rlmN – Probable dual-specificity RNA methyltransferase RlmN, Mycolicibacterium smegmatis

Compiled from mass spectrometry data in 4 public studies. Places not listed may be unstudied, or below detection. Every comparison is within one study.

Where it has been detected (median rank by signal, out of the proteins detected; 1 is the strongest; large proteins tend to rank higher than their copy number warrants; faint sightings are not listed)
* cultured cells	no. 1300 of 3600 (4 studies, 800 to 2200)

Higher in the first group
* cell lysates of Mycolicibacterium smegmatis mc2155 cultured in Sauton's medium without zinc supplementation | ΔaltRP deletion vs ΔaltRP complemented with the altRP operon, zinc-limited | 2.8× (n=5)
* ribosomes purified by sucrose cushion from Mycolicibacterium smegmatis mc2155 cultured in Sauton's medium without zinc supplementation | ΔaltRP deletion vs ΔaltRP complemented with the altRP operon, zinc-limited | 2.7× (n=5)